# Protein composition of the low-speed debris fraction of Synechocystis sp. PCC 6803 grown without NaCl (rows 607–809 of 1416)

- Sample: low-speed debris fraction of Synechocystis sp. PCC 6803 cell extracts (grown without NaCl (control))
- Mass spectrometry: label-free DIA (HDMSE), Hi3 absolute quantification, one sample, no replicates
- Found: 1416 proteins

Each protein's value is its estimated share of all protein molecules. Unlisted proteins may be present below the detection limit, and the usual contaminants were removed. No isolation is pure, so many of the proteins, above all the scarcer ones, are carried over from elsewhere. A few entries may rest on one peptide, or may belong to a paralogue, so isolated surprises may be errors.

rank,gene name,description,amount (ppm)
607,psaK2,Photosystem I reaction center subunit PsaK 2,330
608,sll1089,Sll1089 protein,330
609,petE,Plastocyanin,330
610,slr1263,Slr1263 protein,330
611,slr1201,Slr1201 protein,330
612,slr1220,Slr1220 protein,330
613,folB,Probable dihydroneopterin aldolase,330
614,slr0645,Slr0645 protein,330
615,slr0257,Carboxyl-terminal protease,330
616,sll1693,Sll1693 protein,320
617,hisA,1-(5-phosphoribosyl)-5-[(5-phosphoribosylamino)methylideneamino] imidazole-4-carboxamide isomerase,320
618,ssr2406,Ssr2406 protein,320
619,slr0073,Sensory transduction histidine kinase,320
620,gdhA,NADP-specific glutamate dehydrogenase,320
621,fda,Fructose-bisphosphate aldolase class 1,320
622,sll0921,NarL subfamily,320
623,trpE,Anthranilate synthase component 1,320
624,slr0678,Putative biopolymer transport protein ExbD,320
625,sll1284,Serine esterase,320
626,slr0876,Slr0876 protein,320
627,sll0169,Sll0169 protein,320
628,ppk,Polyphosphate kinase,310
629,sll1568,Fibrillin,310
630,sll1950,Sll1950 protein,310
631,proA2,Gamma-glutamyl phosphate reductase 2,310
632,sll0602,Sll0602 protein,310
633,argJ,Arginine biosynthesis bifunctional protein ArgJ,310
634,slr1693,PatA subfamily,310
635,slr1299,UDP-glucose 6-dehydrogenase (EC 1.1.1.22),310
636,lepA,Elongation factor 4,310
637,slr1704,Slr1704 protein,310
638,icd,Isocitrate dehydrogenase [NADP],310
639,slr0226,Slr0226 protein,310
640,sll0487,Sll0487 protein,300
641,ndhN,NAD(P)H-quinone oxidoreductase subunit N,300
642,slr0657,Aspartate kinase,300
643,sll0524,Sll0524 protein,300
644,gap1,Glyceraldehyde-3-phosphate dehydrogenase 1,300
645,slr0209,Slr0209 protein,300
646,slr1740,Extracellular solute-binding protein,300
647,slr0250,Slr0250 protein,300
648,argD,Acetylornithine aminotransferase,300
649,sll1888,Sensory transduction histidine kinase,290
650,sll1017,Putative ammonium transporter sll1017,290
651,hisZ,ATP phosphoribosyltransferase regulatory subunit,290
652,slr1717,Uncharacterized protein slr1717,290
653,glyQ,Glycine--tRNA ligase alpha subunit,290
654,slr1363,Slr1363 protein,290
655,sll0173,Virginiamycin B lyase (EC 4.2.99.-) (Streptogramin B lyase),290
656,slr0613,Slr0613 protein,280
657,slr0677,Putative biopolymer transport protein ExbB-like 2,280
658,prfA,Peptide chain release factor 1,280
659,aroA,3-phosphoshikimate 1-carboxyvinyltransferase,280
660,glmU,Bifunctional protein GlmU,280
661,phaE,Poly(3-hydroxyalkanoate) polymerase subunit PhaE,280
662,slr0074,Iron-sulfur cluster assembly SufBD family protein slr0074,280
663,sll1242,Uncharacterized methyltransferase sll1242,270
664,slr1271,UDP-N-acetyl-D-mannosaminuronic acid transferase,270
665,slr0637,Slr0637 protein,270
666,slr0955,Uncharacterized tRNA/rRNA methyltransferase slr0955,270
667,slr1784,Biliverdin reductase,270
668,raf1,RuBisCO accumulation factor 1,270
669,sll0209,Long-chain acyl-[acyl-carrier-protein] reductase,270
670,drgA,Protein DrgA,270
671,ccmN,Carboxysome assembly protein CcmN,270
672,glk,Glucokinase,270
673,murF,UDP-N-acetylmuramoyl-tripeptide--D-alanyl-D-alanine ligase,270
674,sll1673,Regulatory components of sensory transduction system,270
675,sll0320,Ribonuclease D,270
676,slr5088,Slr5088 protein,270
677,sll0446,Sll0446 protein,270
678,ssl2781,Ssl2781 protein,260
679,slr2041,Cell division response regulator DivK,260
680,slr0384,Slr0384 protein,260
681,trpC,Indole-3-glycerol phosphate synthase,260
682,secY,Protein translocase subunit SecY,260
683,slr0477,Phosphoribosylglycinamide formyltransferase (EC 2.1.2.2) (5'-phosphoribosylglycinamide transformylase) (GAR transformylase) (GART),260
684,hisI,Histidine biosynthesis bifunctional protein HisIE,260
685,proB,Glutamate 5-kinase,260
686,slr0058,Slr0058 protein,260
687,rbfA,Ribosome-binding factor A,260
688,slr0575,Thylakoid membrane protein slr0575,260
689,fbp,"Fructose-1,6-bisphosphatase class 1",260
690,plsX,Phosphate acyltransferase,260
691,slr0993,Lipoprotein NlpD,260
692,bfrA,Bacterial ferritin,260
693,slr1216,Magnesium transporter MgtE,260
694,sll0096,Sll0096 protein,260
695,slr0089,Delta(24)-sterol C-methyltransferase,260
696,slr0251,ABC transporter,260
697,slr0941,Slr0941 protein,260
698,slr1251,Peptidyl-prolyl cis-trans isomerase slr1251,260
699,spkB,Serine/threonine-protein kinase B,260
700,slr1681,Slr1681 protein,260
701,slr1537,Slr1537 protein,260
702,sll1481,Sll1481 protein,260
703,phaB,Acetoacetyl-CoA reductase,260
704,ccmK3,Carboxysome shell protein CcmK3,260
705,crtQ,Zeta-carotene desaturase,260
706,pgi,Glucose-6-phosphate isomerase,250
707,argF,Ornithine carbamoyltransferase,250
708,ndhO,NAD(P)H-quinone oxidoreductase subunit O,250
709,slr0719,Slr0719 protein,250
710,srrA,SrrA,250
711,sll0456,Sll0456 protein,250
712,sll0685,Sll0685 protein,250
713,sll1571,Sll1571 protein,250
714,slr1666,Pleiotropic regulatory protein,250
715,sll0044,Sll0044 protein,250
716,slr1857,Glycogen operon protein GlgX,250
717,pyrG,CTP synthase,250
718,ddl,D-alanine--D-alanine ligase,250
719,sll0625,Sll0625 protein,250
720,slr0863,Metalloprotease slr0863,250
721,slr1139,Thioredoxin-like protein slr1139,240
722,sll0445,Sll0445 protein,240
723,slr1515,Slr1515 protein,240
724,slr0442,Slr0442 protein,240
725,gpsA,Glycerol-3-phosphate dehydrogenase [NAD(P)+],240
726,chlD,Magnesium-chelatase subunit ChlD,240
727,cpcS1,Chromophore lyase CpcS/CpeS 1,240
728,slr0208,Peptidylprolyl isomerase (EC 5.2.1.8),240
729,sll1388,Universal stress protein Sll1388,240
730,sll0493,Sll0493 protein,240
731,clpB1,Chaperone protein ClpB 1,240
732,slr1224,Cytoplasmic membrane protein for maltose uptake,240
733,sll1785,Sll1785 protein,240
734,slr1259,Slr1259 protein,240
735,sll1484,NADH dehydrogenase,230
736,slr0455,Slr0455 protein,230
737,sll0854,Sll0854 protein,230
738,slr0650,Slr0650 protein,230
739,slr1579,Slr1579 protein,230
740,murQ,N-acetylmuramic acid 6-phosphate etherase,230
741,slr1847,Nucleoid-associated protein slr1847,230
742,sll1866,Sll1866 protein,230
743,slr1975,Renin-binding protein,230
744,sll0712,Cysteine synthase,230
745,gltS,Ferredoxin-dependent glutamate synthase 2,230
746,atpC,ATP synthase epsilon chain,230
747,sll1039,Sll1039 protein,230
748,sll0068,Sll0068 protein,230
749,slr0912,Slr0912 protein,230
750,slr1116,Slr1116 protein,230
751,slr2123,D-isomer specific 2-hydroxyacid dehydrogenase family,230
752,sll1308,Sll1308 protein,230
753,sll0283,Sll0283 protein,230
754,sasA,Adaptive-response sensory kinase SasA,230
755,cysS,Cysteine--tRNA ligase,230
756,rpmE,Large ribosomal subunit protein bL31,230
757,slr1207,Slr1207 protein,230
758,slr0565,Slr0565 protein,230
759,slr1557,Slr1557 protein,220
760,slr7024,Slr7024 protein,220
761,sll1178,Uncharacterized protein sll1178,220
762,murG,UDP-N-acetylglucosamine--N-acetylmuramyl-(pentapeptide) pyrophosphoryl-undecaprenol N-acetylglucosamine transferase,220
763,slr0537,Uncharacterized sugar kinase slr0537,220
764,sll1053,Sll1053 protein,220
765,slr1796,Thylakoid membrane protein slr1796,220
766,sll1702,Ycf51-like protein,220
767,sll1514,"16.6 kDa small heat shock protein, molecular chaperon",220
768,ssl0788,Ssl0788 protein,220
769,sll0931,Sll0931 protein,220
770,btpA,Photosystem I biogenesis protein BtpA,220
771,purB,Adenylosuccinate lyase,220
772,slr0476,Slr0476 protein,220
773,sll1226,Hydrogenase large subunit,220
774,slr0607,Slr0607 protein,220
775,nhaS3,High-affinity Na(+)/H(+) antiporter NhaS3,220
776,slr0162,General secretion pathway protein F,220
777,phaP,Phasin PhaP,220
778,ssr0332,Ssr0332 protein,220
779,slr0280,Slr0280 protein,220
780,sll0813,Cytochrome c oxidase subunit 2 (EC 1.9.3.1),210
781,clpX,ATP-dependent Clp protease ATP-binding subunit ClpX,210
782,slr0842,Slr0842 protein,210
783,slr0338,Slr0338 protein,210
784,slr0191,Amidase enhancer,210
785,sll0413,Sll0413 protein,210
786,sll1664,Sll1664 protein,210
787,slr0938,Slr0938 protein,210
788,sll1189,Glycolate oxidase subunit GlcE,210
789,slr1535,Slr1535 protein,210
790,slr0362,Slr0362 protein,210
791,gltX,Glutamate--tRNA ligase,210
792,slr2000,Slr2000 protein,210
793,sll0606,Sll0606 protein,210
794,gpmI,"2,3-bisphosphoglycerate-independent phosphoglycerate mutase",210
795,rre1,Response regulator Rre1,210
796,slr2053,Slr2053 protein,210
797,slr1881,High-affinity branched-chain amino acid transport ATP-binding protein BraG,210
798,sll1491,Uncharacterized WD repeat-containing protein sll1491,210
799,purK,N5-carboxyaminoimidazole ribonucleotide synthase,210
800,sll1283,Sporulation protein SpoIID,210
801,slr0626,Slr0626 protein,210
802,pcyA,Phycocyanobilin:ferredoxin oxidoreductase,200
803,queC,7-cyano-7-deazaguanine synthase,200
804,slr1163,Slr1163 protein,200
805,sll1291,PatA subfamily,200
806,slr0654,Slr0654 protein,200
807,spkC,Serine/threonine-protein kinase C,200
808,sll0006,Aspartate aminotransferase,200
809,thrB,Homoserine kinase,200